**Protein content of mitochondria isolated from human HEK293 cells (rows 1–301 of 1808)**

Mitochondria were purified from unmodified HEK293 cells by homogenisation, differential centrifugation and a sucrose step gradient, then digested and analysed by label-free mass spectrometry. The sample shows which proteins are most plentiful in this preparation, which served as the wild-type reference for knockout studies of the mitoribosome assembly factor GTPBP8.

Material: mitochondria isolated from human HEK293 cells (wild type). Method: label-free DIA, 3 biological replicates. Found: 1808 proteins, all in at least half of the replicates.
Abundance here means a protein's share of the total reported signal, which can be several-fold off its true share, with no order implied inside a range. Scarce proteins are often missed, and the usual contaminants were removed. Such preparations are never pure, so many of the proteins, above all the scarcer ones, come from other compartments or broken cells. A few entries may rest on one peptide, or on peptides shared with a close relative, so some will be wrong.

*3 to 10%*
HSPA9 Stress-70 protein, mitochondrial
HSPE1 10 kDa heat shock protein, mitochondrial

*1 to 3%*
ACTB/ACTG1 Actin, cytoplasmic 1
AK2 Adenylate kinase 2, mitochondrial
ATP5F1A ATP synthase F(1) complex subunit alpha, mitochondrial
ATP5F1B ATP synthase F(1) complex subunit beta, mitochondrial
ATP5ME ATP synthase F(0) complex subunit e, mitochondrial
ETFB Electron transfer flavoprotein subunit beta
HSPD1 60 kDa heat shock protein, mitochondrial
MDH2 Malate dehydrogenase, mitochondrial
SHMT2 Serine hydroxymethyltransferase, mitochondrial
SLIRP SRA stem-loop-interacting RNA-binding protein, mitochondrial
SSBP1 Single-stranded DNA-binding protein, mitochondrial

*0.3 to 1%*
ACAA2 3-ketoacyl-CoA thiolase, mitochondrial
ACAT1 Acetyl-CoA acetyltransferase, mitochondrial
AIFM1 Apoptosis-inducing factor 1, mitochondrial
ALDOA Fructose-bisphosphate aldolase A
ATP5F1D ATP synthase F(1) complex subunit delta, mitochondrial
ATP5F1E ATP synthase F(1) complex subunit epsilon, mitochondrial
ATP5PD ATP synthase peripheral stalk subunit d, mitochondrial
ATP5PO ATP synthase peripheral stalk subunit OSCP, mitochondrial
CCT3 T-complex protein 1 subunit gamma
CHCHD3 MICOS complex subunit MIC19
CKMT1A Creatine kinase U-type, mitochondrial
COX5A Cytochrome c oxidase subunit 5A, mitochondrial
COX6B1 Cytochrome c oxidase subunit 6B1
COX6C Cytochrome c oxidase subunit 6C
DLD Dihydrolipoyl dehydrogenase, mitochondrial
ETFA Electron transfer flavoprotein subunit alpha, mitochondrial
GATD3 Glutamine amidotransferase-like class 1 domain-containing protein 3, mitochondrial
GRPEL1 GrpE protein homolog 1, mitochondrial
NDUFA2 NADH dehydrogenase [ubiquinone] 1 alpha subcomplex subunit 2
NDUFS8 NADH dehydrogenase [ubiquinone] iron-sulfur protein 8, mitochondrial
PDIA3 Protein disulfide-isomerase A3
PHB1 Prohibitin 1
PHB2 Prohibitin-2
PPIF Peptidyl-prolyl cis-trans isomerase F, mitochondrial
PRDX3 Thioredoxin-dependent peroxide reductase, mitochondrial
SDHB Succinate dehydrogenase [ubiquinone] iron-sulfur subunit, mitochondrial
SLC25A4 ADP/ATP translocase 1
SLC25A5 ADP/ATP translocase 2
STOML2 Stomatin-like protein 2, mitochondrial
TFAM Transcription factor A, mitochondrial
TIMM9 Mitochondrial import inner membrane translocase subunit Tim9
TRAP1 Heat shock protein 75 kDa, mitochondrial
TUFM Elongation factor Tu, mitochondrial
VDAC1 Non-selective voltage-gated ion channel VDAC1
VDAC2 Non-selective voltage-gated ion channel VDAC2
VIM Vimentin

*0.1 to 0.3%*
ACO2 Aconitate hydratase, mitochondrial
ACOT1 Acyl-coenzyme A thioesterase 1
AK4 Adenylate kinase 4, mitochondrial
ALDH18A1 Delta-1-pyrroline-5-carboxylate synthase
ATAD3A ATPase family AAA domain-containing protein 3A
ATP5IF1 ATPase inhibitor, mitochondrial
ATP5MG ATP synthase F(0) complex subunit g, mitochondrial
ATP5PF ATP synthase peripheral stalk subunit F6, mitochondrial
B4DLN1 cDNA FLJ60124, highly similar to Mitochondrial dicarboxylate carrier
CHCHD1 Small ribosomal subunit protein mS37
CHCHD2 Coiled-coil-helix-coiled-coil-helix domain-containing protein 2
CKAP4 Cytoskeleton-associated protein 4
CKB Creatine kinase B-type
CMC1 COX assembly mitochondrial protein homolog
COA4 Cytochrome c oxidase assembly factor 4 homolog, mitochondrial
COA6 Cytochrome c oxidase assembly factor 6 homolog
COX4I1 Cytochrome c oxidase subunit 4 isoform 1, mitochondrial
COX5B Cytochrome c oxidase subunit 5B, mitochondrial
COX6A1 Cytochrome c oxidase subunit 6A1, mitochondrial
COX7B Cytochrome c oxidase subunit 7B, mitochondrial
CS Citrate synthase, mitochondrial
DHX30 ATP-dependent RNA helicase DHX30
DLAT Dihydrolipoyllysine-residue acetyltransferase component of pyruvate dehydrogenase complex, mitochondrial
DLST Dihydrolipoyllysine-residue succinyltransferase component of 2-oxoglutarate dehydrogenase complex, mitochondrial
ECHS1 Enoyl-CoA hydratase, mitochondrial
ECI1 Enoyl-CoA delta isomerase 1, mitochondrial
EEF1A1/EEF1A1P5 Elongation factor 1-alpha 1
EEF2 Elongation factor 2
ENO1 Alpha-enolase
FAM136A Protein FAM136A
FDXR NADPH:adrenodoxin oxidoreductase, mitochondrial
GANAB Neutral alpha-glucosidase AB
GAPDH Glyceraldehyde-3-phosphate dehydrogenase
GLUD1 Glutamate dehydrogenase 1, mitochondrial
GNS N-acetylglucosamine-6-sulfatase
GOT2 Aspartate aminotransferase, mitochondrial
H1-4 Histone H1.4
HADHA Trifunctional enzyme subunit alpha, mitochondrial
HADHB Trifunctional enzyme subunit beta, mitochondrial
HSD17B10 3-hydroxyacyl-CoA dehydrogenase type-2
HSP90B1 Endoplasmin
HSPA1A/HSPA1B Heat shock 70 kDa protein 1A
HSPA5 Endoplasmic reticulum chaperone BiP
IDH3A Isocitrate dehydrogenase [NAD] subunit alpha, mitochondrial
IMMT MICOS complex subunit MIC60
IRS4 Insulin receptor substrate 4
LONP1 Lon protease homolog, mitochondrial
LYRM4 LYR motif-containing protein 4
ME2 NAD-dependent malic enzyme, mitochondrial
MRPL11 Large ribosomal subunit protein uL11m
MRPL17 Large ribosomal subunit protein bL17m
MRPL19 Large ribosomal subunit protein bL19m
MRPL2 Large ribosomal subunit protein uL2m
MRPL23 Large ribosomal subunit protein uL23m
MRPL41 Large ribosomal subunit protein mL41
MRPL43 Large ribosomal subunit protein mL43
MRPL45 Large ribosomal subunit protein mL45
MRPS16 Small ribosomal subunit protein bS16m
MRPS18A Large ribosomal subunit protein mL66
MRPS26 Small ribosomal subunit protein mS26
MRPS28 Small ribosomal subunit protein bS1m
MRPS33 Small ribosomal subunit protein mS33
MRPS34 Small ribosomal subunit protein mS34
MTHFD2 Bifunctional methylenetetrahydrofolate dehydrogenase/cyclohydrolase, mitochondrial
MYH10 Myosin-10
NDUFA5 NADH dehydrogenase [ubiquinone] 1 alpha subcomplex subunit 5
NDUFA8 NADH dehydrogenase [ubiquinone] 1 alpha subcomplex subunit 8
NDUFAF2 NADH dehydrogenase [ubiquinone] 1 alpha subcomplex assembly factor 2
NDUFB10 NADH dehydrogenase [ubiquinone] 1 beta subcomplex subunit 10
NDUFS1 NADH-ubiquinone oxidoreductase 75 kDa subunit, mitochondrial
NNT NAD(P) transhydrogenase, mitochondrial
OAT Ornithine aminotransferase, mitochondrial
P4HB Protein disulfide-isomerase
PDHB Pyruvate dehydrogenase E1 component subunit beta, mitochondrial
PGAM5 Serine/threonine-protein phosphatase PGAM5, mitochondrial
PKM Pyruvate kinase PKM
PPIA Peptidyl-prolyl cis-trans isomerase A
PRDX5 Peroxiredoxin-5, mitochondrial
RPL12 Large ribosomal subunit protein uL11
RPL13 Large ribosomal subunit protein eL13
RPL28 Large ribosomal subunit protein eL28
RPL6 Large ribosomal subunit protein eL6
RPS18 Small ribosomal subunit protein uS13
SARS2 Serine--tRNA ligase, mitochondrial
SDHA Succinate dehydrogenase [ubiquinone] flavoprotein subunit, mitochondrial
SEC22B Vesicle-trafficking protein SEC22b
SFXN1 Sideroflexin-1
SLC25A11 Mitochondrial 2-oxoglutarate/malate carrier protein
SPCS2 Signal peptidase complex subunit 2
TIMM13 Mitochondrial import inner membrane translocase subunit Tim13
TIMM8A Mitochondrial import inner membrane translocase subunit Tim8 A
TIMM8B Mitochondrial import inner membrane translocase subunit Tim8 B
TMEM256 Transmembrane protein 256
TMX1 Thioredoxin-related transmembrane protein 1
TOMM20 Mitochondrial import receptor subunit TOM20 homolog
TOMM22 Mitochondrial import receptor subunit TOM22 homolog
TOMM6 Mitochondrial import receptor subunit TOM6 homolog
TOMM70 Mitochondrial import receptor subunit TOM70
TPM3 Tropomyosin alpha-3 chain
UQCC2 Ubiquinol-cytochrome c reductase complex assembly factor 2
UQCRB Cytochrome b-c1 complex subunit 7
UQCRC1 Cytochrome b-c1 complex subunit 1, mitochondrial
UQCRFS1 Cytochrome b-c1 complex subunit Rieske, mitochondrial
UQCRH Cytochrome b-c1 complex subunit 6, mitochondrial

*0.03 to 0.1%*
AARS2 Alanine--tRNA ligase, mitochondrial
ACADM Medium-chain specific acyl-CoA dehydrogenase, mitochondrial
ACOT13 Acyl-coenzyme A thioesterase 13
AFG3L2 Mitochondrial inner membrane m-AAA protease component AFG3L2
AGK Acylglycerol kinase, mitochondrial
ALDH2 Aldehyde dehydrogenase, mitochondrial
ALDH7A1 Alpha-aminoadipic semialdehyde dehydrogenase
ARMC1 Armadillo repeat-containing protein 1
ATP1A1 Sodium/potassium-transporting ATPase subunit alpha-1
ATP5F1C ATP synthase F(1) complex subunit gamma, mitochondrial
ATP5PB ATP synthase peripheral stalk subunit b, mitochondrial
BCAT2 Branched-chain-amino-acid aminotransferase, mitochondrial
CCDC154 Coiled-coil domain-containing protein 154
CFL1 Cofilin-1
CHCHD10 Coiled-coil-helix-coiled-coil-helix domain-containing protein 10, mitochondrial
COA3 Cytochrome c oxidase assembly factor 3 homolog, mitochondrial
COX16 Cytochrome c oxidase assembly protein COX16 homolog, mitochondrial
COX7C Cytochrome c oxidase subunit 7C, mitochondrial
CTSB Cathepsin B
DHRS4 Dehydrogenase/reductase SDR family member 4
DNASE2 Deoxyribonuclease-2-alpha
DUT Deoxyuridine 5'-triphosphate nucleotidohydrolase, mitochondrial
EMD Emerin
FH Fumarate hydratase, mitochondrial
FLOT1 Flotillin-1
GNG12 Guanine nucleotide-binding protein G(I)/G(S)/G(O) subunit gamma-12
GRPEL2 GrpE protein homolog 2, mitochondrial
GRSF1 G-rich sequence factor 1
H2BC12 Histone H2B type 1-K
HIBADH 3-hydroxyisobutyrate dehydrogenase, mitochondrial
HINT2 Adenosine 5'-monophosphoramidase HINT2
HK1 Hexokinase-1
HNRNPA1 Heterogeneous nuclear ribonucleoprotein A1
HNRNPM Heterogeneous nuclear ribonucleoprotein M
HSD17B4 Peroxisomal multifunctional enzyme type 2
HSPA8 Heat shock cognate 71 kDa protein
IARS2 Isoleucine--tRNA ligase, mitochondrial
IDH2 Isocitrate dehydrogenase [NADP], mitochondrial
IDH3B Isocitrate dehydrogenase [NAD] subunit beta, mitochondrial
IDH3G Isocitrate dehydrogenase [NAD] subunit gamma, mitochondrial
IGF2BP1 Insulin-like growth factor 2 mRNA-binding protein 1
KRT19 Keratin, type I cytoskeletal 19
KRT8 Keratin, type II cytoskeletal 8
LETM1 Mitochondrial proton/calcium exchanger protein
LIN7C Protein lin-7 homolog C
LYRM7 Complex III assembly factor LYRM7
MIF Macrophage migration inhibitory factor
MRPL1 Large ribosomal subunit protein uL1m
MRPL13 Large ribosomal subunit protein uL13m
MRPL14 Large ribosomal subunit protein uL14m
MRPL15 Large ribosomal subunit protein uL15m
MRPL18 Large ribosomal subunit protein uL18m
MRPL21 Large ribosomal subunit protein bL21m
MRPL22 Large ribosomal subunit protein uL22m
MRPL24 Large ribosomal subunit protein uL24m
MRPL34 Large ribosomal subunit protein bL34m
MRPL38 Large ribosomal subunit protein mL38
MRPL46 Large ribosomal subunit protein mL46
MRPL47 Large ribosomal subunit protein uL29m
MRPL52 Large ribosomal subunit protein mL52
MRPL53 Large ribosomal subunit protein mL53
MRPL55 Large ribosomal subunit protein mL55
MRPS11 Small ribosomal subunit protein uS11m
MRPS14 Small ribosomal subunit protein uS14m
MRPS15 Small ribosomal subunit protein uS15m
MRPS17 Small ribosomal subunit protein uS17m
MRPS18B Small ribosomal subunit protein mS40
MRPS21 Small ribosomal subunit protein bS21m
MRPS22 Small ribosomal subunit protein mS22
MRPS23 Small ribosomal subunit protein mS23
MRPS25 Small ribosomal subunit protein mS25
MRPS31 Small ribosomal subunit protein mS31
MRPS5 Small ribosomal subunit protein uS5m
MRPS6 Small ribosomal subunit protein bS6m
MTHFD1L Monofunctional C1-tetrahydrofolate synthase, mitochondrial
MTHFS 5-formyltetrahydrofolate cyclo-ligase
MYH9 Myosin-9
MYL6 Myosin light polypeptide 6
NDUFA12 NADH dehydrogenase [ubiquinone] 1 alpha subcomplex subunit 12
NDUFA7 NADH dehydrogenase [ubiquinone] 1 alpha subcomplex subunit 7
NDUFB1 NADH dehydrogenase [ubiquinone] 1 beta subcomplex subunit 1
NDUFB11 NADH dehydrogenase [ubiquinone] 1 beta subcomplex subunit 11, mitochondrial
NDUFB2 NADH dehydrogenase [ubiquinone] 1 beta subcomplex subunit 2, mitochondrial
NDUFB4 NADH dehydrogenase [ubiquinone] 1 beta subcomplex subunit 4
NDUFB6 NADH dehydrogenase [ubiquinone] 1 beta subcomplex subunit 6
NDUFB9 NADH dehydrogenase [ubiquinone] 1 beta subcomplex subunit 9
NDUFS3 NADH dehydrogenase [ubiquinone] iron-sulfur protein 3, mitochondrial
NDUFS5 NADH dehydrogenase [ubiquinone] iron-sulfur protein 5
NDUFV1 NADH dehydrogenase [ubiquinone] flavoprotein 1, mitochondrial
NIPSNAP1 Protein NipSnap homolog 1
NME2 Nucleoside diphosphate kinase B
OGDH 2-oxoglutarate dehydrogenase complex component E1
OPA1 Dynamin-like 120 kDa protein, mitochondrial
OXCT1 Succinyl-CoA:3-ketoacid coenzyme A transferase 1, mitochondrial
PA2G4 Proliferation-associated protein 2G4
PCK2 Phosphoenolpyruvate carboxykinase [GTP], mitochondrial
PDHA1 Pyruvate dehydrogenase E1 component subunit alpha, somatic form, mitochondrial
PDIA6 Protein disulfide-isomerase A6
PGRMC1 Membrane-associated progesterone receptor component 1
PHGDH D-3-phosphoglycerate dehydrogenase
PLP2 Proteolipid protein 2
PMPCB Mitochondrial-processing peptidase subunit beta
PNPT1 Polyribonucleotide nucleotidyltransferase 1, mitochondrial
POLE DNA polymerase epsilon catalytic subunit A
PRDX1 Peroxiredoxin-1
PRDX4 Peroxiredoxin-4
PYCR2 Pyrroline-5-carboxylate reductase 2
Q8N9P0 Putative uncharacterized protein FLJ36797
RPL10 60S ribosomal protein L10
RPL11 Large ribosomal subunit protein uL5
RPL13A Large ribosomal subunit protein uL13
RPL14 Large ribosomal subunit protein eL14
RPL21 Large ribosomal subunit protein eL21
RPL22 Large ribosomal subunit protein eL22
RPL24 Large ribosomal subunit protein eL24
RPL26/RPL26L1 Large ribosomal subunit protein uL24
RPL27A Large ribosomal subunit protein uL15
RPL3 Large ribosomal subunit protein uL3
RPL31 Large ribosomal subunit protein eL31
RPL35A Large ribosomal subunit protein eL33
RPL4 Large ribosomal subunit protein uL4
RPL7 Large ribosomal subunit protein uL30
RPL8 Large ribosomal subunit protein uL2
RPS11 Small ribosomal subunit protein uS17
RPS16 Small ribosomal subunit protein uS9
RPS19 Small ribosomal subunit protein eS19
RPS25 Small ribosomal subunit protein eS25
RPS27/RPS27L Small ribosomal subunit protein eS27
RPS7 Small ribosomal subunit protein eS7
SCO1 Protein SCO1 homolog, mitochondrial
SEC61B Protein transport protein Sec61 subunit beta
SERPINH1 Serpin H1
SLC25A3 Solute carrier family 25 member 3
SLC25A6 ADP/ATP translocase 3
SND1 Staphylococcal nuclease domain-containing protein 1
SUCLG1 Succinate--CoA ligase [ADP/GDP-forming] subunit alpha, mitochondrial
TACO1 Translational activator of cytochrome c oxidase 1
TARS2 Threonine--tRNA ligase, mitochondrial
TBCA Tubulin-specific chaperone A
TIMM10 Mitochondrial import inner membrane translocase subunit Tim10
TIMM44 Mitochondrial import inner membrane translocase subunit TIM44
TIMM50 Mitochondrial import inner membrane translocase subunit TIM50
TP53 Cellular tumor antigen p53
TPI1 Triosephosphate isomerase
TRUB1 Pseudouridylate synthase TRUB1
TSPAN3 Tetraspanin-3
VAPB Vesicle-associated membrane protein-associated protein B/C
YARS2 Tyrosine--tRNA ligase, mitochondrial

The top of the list is made up of matrix chaperones (HSP10, mtHSP70, HSP60), ATP synthase subunits, TCA cycle enzymes and the mtDNA-binding proteins SSBP1 and TFAM, as expected for mitochondria. Actin and vimentin also appear, showing that the fraction carries some cytoskeletal material. Values are each protein's share of the summed signal, not absolute amounts.